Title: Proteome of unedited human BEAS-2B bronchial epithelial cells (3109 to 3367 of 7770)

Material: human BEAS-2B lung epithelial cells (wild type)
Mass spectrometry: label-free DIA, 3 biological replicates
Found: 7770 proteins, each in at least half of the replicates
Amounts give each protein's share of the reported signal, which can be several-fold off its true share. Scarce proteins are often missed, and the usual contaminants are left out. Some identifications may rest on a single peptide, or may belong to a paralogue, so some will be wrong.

COG8 (Conserved oligomeric Golgi complex subunit 8)  37 ppm
MAN2A1 (Alpha-mannosidase 2)  37 ppm
AFF4 (AF4/FMR2 family member 4)  37 ppm
ARMC9 (LisH domain-containing protein ARMC9)  37 ppm
CFDP1 (Craniofacial development protein 1)  37 ppm
ATP13A1 (Endoplasmic reticulum transmembrane helix translocase)  37 ppm
ADPGK (ADP-dependent glucokinase)  37 ppm
ZC3HAV1 (Zinc finger CCCH-type antiviral protein 1)  37 ppm
INTS13 (Integrator complex subunit 13)  37 ppm
KIF20A (Kinesin-like protein KIF20A)  37 ppm
SDHAF2 (Succinate dehydrogenase assembly factor 2, mitochondrial)  37 ppm
PHAF1 (Phagosome assembly factor 1)  37 ppm
MAP3K3 (Mitogen-activated protein kinase kinase kinase 3)  37 ppm
STX8 (Syntaxin-8)  37 ppm
PDCL (Phosducin-like protein)  37 ppm
HDAC6 (Protein deacetylase HDAC6)  37 ppm
PYM1 (Partner of Y14 and mago)  37 ppm
PNKP (Bifunctional polynucleotide phosphatase/kinase)  37 ppm
MAP1LC3A (Microtubule-associated protein 1 light chain 3 alpha)  37 ppm
MCCC2 (Methylcrotonoyl-CoA carboxylase beta chain, mitochondrial)  37 ppm
BPNT2 (Golgi-resident adenosine 3',5'-bisphosphate 3'-phosphatase)  37 ppm
GLA (Alpha-galactosidase A)  37 ppm
GOSR2 (Golgi SNAP receptor complex member 2)  37 ppm
ENY2 (Transcription and mRNA export factor ENY2)  37 ppm
NQO2 (Ribosyldihydronicotinamide dehydrogenase [quinone])  36 ppm
MED27 (Mediator of RNA polymerase II transcription subunit 27)  36 ppm
PEG10 (Retrotransposon-derived protein PEG10)  36 ppm
FKBP15 (FK506-binding protein 15)  36 ppm
XRN1 (5'-3' exoribonuclease 1)  36 ppm
SF3B5 (Splicing factor 3B subunit 5)  36 ppm
SMARCB1 (SWI/SNF-related matrix-associated actin-dependent regulator of chromatin subfamily B member 1)  36 ppm
IGSF8 (Immunoglobulin superfamily member 8)  36 ppm
PLRG1 (Pleiotropic regulator 1)  36 ppm
WASHC5 (WASH complex subunit 5)  36 ppm
ATP6V1H (V-type proton ATPase subunit H)  36 ppm
METTL14 (N(6)-adenosine-methyltransferase non-catalytic subunit METTL14)  36 ppm
PKP2 (Plakophilin-2)  36 ppm
GATD3 (Glutamine amidotransferase-like class 1 domain-containing protein 3, mitochondrial)  36 ppm
ARMC1 (Armadillo repeat-containing protein 1)  36 ppm
CHTF18 (Chromosome transmission fidelity protein 18 homolog)  36 ppm
UBE2H (Ubiquitin-conjugating enzyme E2 H)  36 ppm
PRMT3 (Protein arginine N-methyltransferase 3)  36 ppm
NAA20 (N-alpha-acetyltransferase 20)  36 ppm
MVK (Mevalonate kinase)  36 ppm
TOR1B (Torsin-1B)  36 ppm
ANAPC1 (Anaphase-promoting complex subunit 1)  36 ppm
BRCC3 (Lys-63-specific deubiquitinase BRCC36)  36 ppm
DCUN1D1 (DCN1-like protein 1)  36 ppm
SMTN (Smoothelin)  36 ppm
ARFGAP1 (ADP-ribosylation factor GTPase-activating protein 1)  36 ppm
CHMP3 (Charged multivesicular body protein 3)  36 ppm
HMG20A (High mobility group protein 20A)  36 ppm
UCHL3 (Ubiquitin carboxyl-terminal hydrolase isozyme L3)  36 ppm
CLPTM1L (Lipid scramblase CLPTM1L)  36 ppm
CDC45 (Cell division control protein 45 homolog)  36 ppm
NOL6 (Nucleolar protein 6)  36 ppm
YTHDF1 (YTH domain-containing family protein 1)  36 ppm
PRKACA (cAMP-dependent protein kinase catalytic subunit alpha)  36 ppm
USP28 (Ubiquitin carboxyl-terminal hydrolase 28)  36 ppm
UQCC1 (Ubiquinol-cytochrome c reductase complex assembly factor 1)  36 ppm
OSBPL8 (Oxysterol-binding protein-related protein 8)  36 ppm
TSR1 (Pre-rRNA-processing protein TSR1 homolog)  36 ppm
MRPL38 (Large ribosomal subunit protein mL38)  36 ppm
DHX29 (ATP-dependent RNA helicase DHX29)  36 ppm
RGS19 (Regulator of G-protein signaling 19)  36 ppm
WIPI2 (WD repeat domain phosphoinositide-interacting protein 2)  36 ppm
PACS1 (Phosphofurin acidic cluster sorting protein 1)  36 ppm
MED30 (Mediator of RNA polymerase II transcription subunit 30)  36 ppm
PPP1R14B (Protein phosphatase 1 regulatory subunit 14B)  36 ppm
SACS (Sacsin)  36 ppm
TRAPPC6B (Trafficking protein particle complex subunit 6B)  36 ppm
LSG1 (Large subunit GTPase 1 homolog)  36 ppm
CSTF2T (Cleavage stimulation factor subunit 2 tau variant)  36 ppm
SPOUT1 (28S rRNA (uridine-N(3))-methyltransferase)  36 ppm
COL4A2 (Collagen alpha-2(IV) chain)  36 ppm
UAP1L1 (UDP-N-acetylhexosamine pyrophosphorylase-like protein 1)  36 ppm
LCLAT1 (Lysocardiolipin acyltransferase 1)  36 ppm
ATG7 (Ubiquitin-like modifier-activating enzyme ATG7)  36 ppm
PPP1R2/PPP1R2B (Protein phosphatase inhibitor 2)  36 ppm
HSPA14 (Heat shock 70 kDa protein 14)  36 ppm
OCLN (Occludin)  36 ppm
CERT1 (Ceramide transfer protein)  36 ppm
CRELD2 (Protein disulfide isomerase CRELD2)  36 ppm
KPNA3 (Importin subunit alpha-4)  36 ppm
ZC3H7B (Zinc finger CCCH domain-containing protein 7B)  36 ppm
WDR26 (WD repeat-containing protein 26)  35 ppm
PARD3 (Partitioning defective 3 homolog)  35 ppm
EHHADH (Peroxisomal bifunctional enzyme)  35 ppm
CCDC22 (Coiled-coil domain-containing protein 22)  35 ppm
RSRC2 (Arginine/serine-rich coiled-coil protein 2)  35 ppm
PDLIM2 (PDZ and LIM domain protein 2)  35 ppm
ADAM10 (Disintegrin and metalloproteinase domain-containing protein 10)  35 ppm
COG6 (Conserved oligomeric Golgi complex subunit 6)  35 ppm
UQCC3 (Ubiquinol-cytochrome-c reductase complex assembly factor 3)  35 ppm
ACAA1 (3-ketoacyl-CoA thiolase, peroxisomal)  35 ppm
DHX37 (Probable ATP-dependent RNA helicase DHX37)  35 ppm
ARMCX3 (Armadillo repeat-containing X-linked protein 3)  35 ppm
SMARCC1 (SWI/SNF complex subunit SMARCC1)  35 ppm
CTIF (CBP80/20-dependent translation initiation factor)  35 ppm
PGGT1B (Geranylgeranyl transferase type-1 subunit beta)  35 ppm
DIDO1 (Death-inducer obliterator 1)  35 ppm
PLCG1 (1-phosphatidylinositol 4,5-bisphosphate phosphodiesterase gamma-1)  35 ppm
WLS (Protein wntless homolog)  35 ppm
UHRF2 (E3 ubiquitin-protein ligase UHRF2)  35 ppm
EARS2 (Nondiscriminating glutamyl-tRNA synthetase EARS2, mitochondrial)  35 ppm
GTF2H5 (General transcription factor IIH subunit 5)  35 ppm
TIMM10 (Mitochondrial import inner membrane translocase subunit Tim10)  35 ppm
CCDC86 (Coiled-coil domain-containing protein 86)  35 ppm
FDXR (NADPH:adrenodoxin oxidoreductase, mitochondrial)  35 ppm
TARBP2 (RISC-loading complex subunit TARBP2)  35 ppm
ANAPC2 (Anaphase-promoting complex subunit 2)  35 ppm
BUB1B (Mitotic checkpoint serine/threonine-protein kinase BUB1 beta)  35 ppm
COPS6 (COP9 signalosome complex subunit 6)  35 ppm
AK6 (Adenylate kinase isoenzyme 6)  35 ppm
MOSPD2 (Motile sperm domain-containing protein 2)  35 ppm
MEN1 (Menin)  35 ppm
METTL9 (Protein-L-histidine N-pros-methyltransferase)  35 ppm
LTN1 (E3 ubiquitin-protein ligase listerin)  35 ppm
RIMOC1 (RAB7A-interacting MON1-CCZ1 complex subunit 1)  35 ppm
DESI1 (Desumoylating isopeptidase 1)  35 ppm
NACC1 (Nucleus accumbens-associated protein 1)  35 ppm
GIT1 (ARF GTPase-activating protein GIT1)  35 ppm
UBAC1 (Ubiquitin-associated domain-containing protein 1)  35 ppm
MCU (Calcium uniporter protein, mitochondrial)  35 ppm
C12orf57 (Protein C10)  35 ppm
GNAQ (Guanine nucleotide-binding protein G(q) subunit alpha)  35 ppm
MAP1S (Microtubule-associated protein 1S)  35 ppm
CELSR1 (Cadherin EGF LAG seven-pass G-type receptor 1)  35 ppm
VPS37A (Vacuolar protein sorting-associated protein 37A)  35 ppm
ELMOD2 (ELMO domain-containing protein 2)  35 ppm
PDPR (Pyruvate dehydrogenase phosphatase regulatory subunit, mitochondrial)  35 ppm
NAB2 (NGFI-A-binding protein 2)  35 ppm
OSTM1 (Osteopetrosis-associated transmembrane protein 1)  35 ppm
ECM1 (Extracellular matrix protein 1)  35 ppm
CDC40 (Pre-mRNA-processing factor 17)  34 ppm
GPR89A/GPR89B (Golgi pH regulator A)  34 ppm
MPHOSPH8 (M-phase phosphoprotein 8)  34 ppm
FUCA2 (Plasma alpha-L-fucosidase)  34 ppm
IKBKB (Inhibitor of nuclear factor kappa-B kinase subunit beta)  34 ppm
IMPDH1 (Inosine-5'-monophosphate dehydrogenase 1)  34 ppm
EPN2 (Epsin-2)  34 ppm
UBTD1 (Ubiquitin domain-containing protein 1)  34 ppm
MTA3 (Metastasis-associated protein MTA3)  34 ppm
HDHD5 (Haloacid dehalogenase-like hydrolase domain-containing 5)  34 ppm
CDC34 (Ubiquitin-conjugating enzyme E2 R1)  34 ppm
STEAP3 (Metalloreductase STEAP3)  34 ppm
CIAO3 (Cytosolic iron-sulfur assembly component 3)  34 ppm
GLYR1 (Cytokine-like nuclear factor N-PAC)  34 ppm
WIPF2 (WAS/WASL-interacting protein family member 2)  34 ppm
BOD1L1 (Biorientation of chromosomes in cell division protein 1-like 1)  34 ppm
CRELD1 (Protein disulfide isomerase CRELD1)  34 ppm
PTBP2 (Polypyrimidine tract-binding protein 2)  34 ppm
AAK1 (AP2-associated protein kinase 1)  34 ppm
SMN1 (Survival motor neuron protein)  34 ppm
FNBP1 (Formin-binding protein 1)  34 ppm
TP53BP2 (Apoptosis-stimulating of p53 protein 2)  34 ppm
KIF13B (Kinesin-like protein KIF13B)  34 ppm
PM20D2 (Xaa-Arg dipeptidase)  34 ppm
BRI3BP (BRI3-binding protein)  34 ppm
PTPN12 (Tyrosine-protein phosphatase non-receptor type 12)  34 ppm
CD58 (Lymphocyte function-associated antigen 3)  34 ppm
YTHDC2 (3'-5' RNA helicase YTHDC2)  34 ppm
RPRD2 (Regulation of nuclear pre-mRNA domain-containing protein 2)  34 ppm
UGCG (Ceramide glucosyltransferase)  34 ppm
PTTG1IP (Pituitary tumor-transforming gene 1 protein-interacting protein)  34 ppm
AGO1 (Protein argonaute-1)  34 ppm
PXN (Paxillin)  34 ppm
CKAP2 (Cytoskeleton-associated protein 2)  34 ppm
CAVIN2 (Caveolae-associated protein 2)  34 ppm
UTP14A (U3 small nucleolar RNA-associated protein 14 homolog A)  34 ppm
PTGFRN (Prostaglandin F2 receptor negative regulator)  34 ppm
SMPD1 (Sphingomyelin phosphodiesterase)  34 ppm
RAB24 (Ras-related protein Rab-24)  34 ppm
GALNT7 (N-acetylgalactosaminyltransferase 7)  34 ppm
XPC (DNA repair protein complementing XP-C cells)  34 ppm
ZFP91 (E3 ubiquitin-protein ligase ZFP91)  34 ppm
COL12A1 (Collagen alpha-1(XII) chain)  34 ppm
MORF4L2 (Mortality factor 4-like protein 2)  34 ppm
PIH1D1 (PIH1 domain-containing protein 1)  34 ppm
PRPF38B (Pre-mRNA-splicing factor 38B)  34 ppm
CHEK2 (Serine/threonine-protein kinase Chk2)  34 ppm
CTH (Cystathionine gamma-lyase)  34 ppm
SMARCD2 (SWI/SNF-related matrix-associated actin-dependent regulator of chromatin subfamily D member 2)  34 ppm
WDR11 (WD repeat-containing protein 11)  34 ppm
PPOX (Protoporphyrinogen oxidase)  34 ppm
PCBD2 (Pterin-4-alpha-carbinolamine dehydratase 2)  33 ppm
SLC41A1 (Solute carrier family 41 member 1)  33 ppm
HNRNPLL (Heterogeneous nuclear ribonucleoprotein L-like)  33 ppm
ACTB (Actin, cytoplasmic 1)  33 ppm
BCKDHB (2-oxoisovalerate dehydrogenase subunit beta, mitochondrial)  33 ppm
ENPP4 (Bis(5'-adenosyl)-triphosphatase ENPP4)  33 ppm
PDHX (Pyruvate dehydrogenase protein X component, mitochondrial)  33 ppm
SPECC1 (Cytospin-B)  33 ppm
DDX51 (ATP-dependent RNA helicase DDX51)  33 ppm
PKD2 (Polycystin-2)  33 ppm
SLC27A4 (Long-chain fatty acid transport protein 4)  33 ppm
LACTB2 (Endoribonuclease LACTB2)  33 ppm
SLC11A2 (Natural resistance-associated macrophage protein 2)  33 ppm
RIOK3 (Serine/threonine-protein kinase RIO3)  33 ppm
PC (Pyruvate carboxylase, mitochondrial)  33 ppm
IFITM3 (Interferon-induced transmembrane protein 3)  33 ppm
GCLC (Glutamate--cysteine ligase catalytic subunit)  33 ppm
PI4KA (Phosphatidylinositol 4-kinase alpha)  33 ppm
SH3PXD2B (SH3 and PX domain-containing protein 2B)  33 ppm
RFT1 (Man(5)GlcNAc(2)-PP-dolichol translocation protein RFT1)  33 ppm
ARSA (Arylsulfatase A)  33 ppm
LNPK (Endoplasmic reticulum junction formation protein lunapark)  33 ppm
POLR1A (DNA-directed RNA polymerase I subunit RPA1)  33 ppm
CDC26 (Anaphase-promoting complex subunit CDC26)  33 ppm
POLA1 (DNA polymerase alpha catalytic subunit)  33 ppm
NELFE (Negative elongation factor E)  33 ppm
MLLT1 (Protein ENL)  33 ppm
BTN2A1 (Butyrophilin subfamily 2 member A1)  33 ppm
TONSL (Tonsoku-like protein)  33 ppm
MTCL2 (Microtubule cross-linking factor 2)  33 ppm
TLE1 (Transducin-like enhancer protein 1)  33 ppm
ERF (ETS domain-containing transcription factor ERF)  33 ppm
TRAF2 (TNF receptor-associated factor 2)  33 ppm
HECTD3 (E3 ubiquitin-protein ligase HECTD3)  33 ppm
HYI (Putative hydroxypyruvate isomerase)  33 ppm
NME7 (Nucleoside diphosphate kinase homolog 7)  33 ppm
UBE2A (Ubiquitin-conjugating enzyme E2 A)  33 ppm
NRF1 (Nuclear respiratory factor 1)  33 ppm
NUMBL (Numb-like protein)  33 ppm
RMDN3 (Regulator of microtubule dynamics protein 3)  33 ppm
TOM1L2 (TOM1-like protein 2)  33 ppm
RBM28 (RNA-binding protein 28)  33 ppm
NAPG (Gamma-soluble NSF attachment protein)  33 ppm
IPO11 (Importin-11)  33 ppm
CEMIP2 (Cell surface hyaluronidase CEMIP2)  33 ppm
CBX3 (Chromobox protein homolog 3)  33 ppm
TBC1D5 (TBC1 domain family member 5)  33 ppm
ARIH1 (E3 ubiquitin-protein ligase ARIH1)  33 ppm
ATG9A (Autophagy-related protein 9A)  33 ppm
VPS35L (VPS35 endosomal protein-sorting factor-like)  33 ppm
PEX14 (Peroxisomal membrane protein PEX14)  33 ppm
CNOT9 (CCR4-NOT transcription complex subunit 9)  33 ppm
MRPL37 (Large ribosomal subunit protein mL37)  33 ppm
PLSCR1 (Phospholipid scramblase 1)  33 ppm
UCKL1 (Uridine-cytidine kinase-like 1)  33 ppm
SLC35A4 (SLC35A4 upstream open reading frame protein)  33 ppm
ATPAF2 (ATP synthase mitochondrial F1 complex assembly factor 2)  33 ppm
PPIP5K2 (Inositol hexakisphosphate and diphosphoinositol-pentakisphosphate kinase 2)  33 ppm
ACAP2 (Arf-GAP with coiled-coil, ANK repeat and PH domain-containing protein 2)  33 ppm
GPR107 (Protein GPR107)  33 ppm
PSMB1 (Proteasome subunit beta type-1)  32 ppm
RPL36A (Large ribosomal subunit protein eL42)  32 ppm
FOXK1 (Forkhead box protein K1)  32 ppm
MICU2 (Calcium uptake protein 2, mitochondrial)  32 ppm
WASH3P/WASH2P (Putative WAS protein family homolog 3)  32 ppm
MAGED1 (Melanoma-associated antigen D1)  32 ppm
UPF2 (Regulator of nonsense transcripts 2)  32 ppm
UBXN6 (UBX domain-containing protein 6)  32 ppm
BARD1 (BRCA1-associated RING domain protein 1)  32 ppm
OARD1 (ADP-ribose glycohydrolase OARD1)  32 ppm
NKRF (NF-kappa-B-repressing factor)  32 ppm
NFATC2IP (NFATC2-interacting protein)  32 ppm
BACC1 (BPTF-associated chromatin complex component 1)  32 ppm
TCP11L1 (T-complex protein 11-like protein 1)  32 ppm